Effect of the complex III ROS suppressor S3QEL1.2 on polar metabolites of IL-1α-stimulated mouse astrocytes

Primary mouse cortical and hippocampal astrocytes were stimulated with IL-1α for 6 hours, with or without 3 µM S3QEL1.2. This compound selectively blocks superoxide production at the outer quinone site of mitochondrial complex III while leaving respiration largely intact. The comparison asks which cytokine-associated metabolic features depend on complex III-derived reactive oxygen species.

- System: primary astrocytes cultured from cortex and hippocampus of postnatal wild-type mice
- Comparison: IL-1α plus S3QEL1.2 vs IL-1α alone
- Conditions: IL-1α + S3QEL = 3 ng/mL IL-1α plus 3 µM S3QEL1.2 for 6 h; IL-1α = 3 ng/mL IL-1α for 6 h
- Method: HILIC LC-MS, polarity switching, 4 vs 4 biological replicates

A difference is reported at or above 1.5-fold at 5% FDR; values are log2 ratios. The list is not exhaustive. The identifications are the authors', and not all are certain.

Of 161 compounds compared, 11 were higher and 9 lower in “IL-1α + S3QEL” than in “IL-1α”.

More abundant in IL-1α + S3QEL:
NMN: +2.0, 4/4 agree, q=0.003; Uric acid: +1.0, 4/4 agree, q=0.02; Histidine: +0.9, 4/4 agree, q=0.003; Cytidine: +0.9, 4/4 agree, q=0.003; GTP: +0.8, 4/4 agree, q=0.004; 3-Methylhistidine: +0.7, 4/4 agree, q=0.03; Deoxycytidine: +0.7, 4/4 agree, q=0.003; Pantothenic acid: +0.7, 4/4 agree, q=0.01; Kynurenic acid: +0.7, 4/4 agree, q=0.008; UTP: +0.7, 4/4 agree, q=0.01; Hippuric acid: +0.6, 4/4 agree, q=0.02.

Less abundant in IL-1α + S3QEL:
Glyceraldehyde 3-phosphate: -2.2, 4/4 agree, q=0.002; NADH: -1.5, 4/4 agree, q=0.0008; Fructose 1,6-bisphosphate: -1.3, 4/4 agree, q=0.0008; 2-Oxoglutaric acid: -1.1, 4/4 agree, q=0.0005; Dihydroorotic acid: -1.1, 4/4 agree, q=0.004; CDP-choline: -1.1, 4/4 agree, q=0.003; Glucose 6-phosphate: -0.9, 4/4 agree, q=0.002; Choline: -0.9, 4/4 agree, q=0.009; Fructose 6-phosphate: -0.6, 4/4 agree, q=0.005.

Upper glycolytic intermediates (glucose 6-phosphate, fructose 6-phosphate, fructose 1,6-bisphosphate, glyceraldehyde 3-phosphate) and NADH all fell with S3QEL1.2, while NMN, GTP and UTP rose. The pyrimidine intermediate dihydroorotate and the TCA intermediate 2-oxoglutarate also fell. Because the compound was not tested without IL-1α, some of these shifts could be direct effects of the drug rather than of reduced ROS signalling.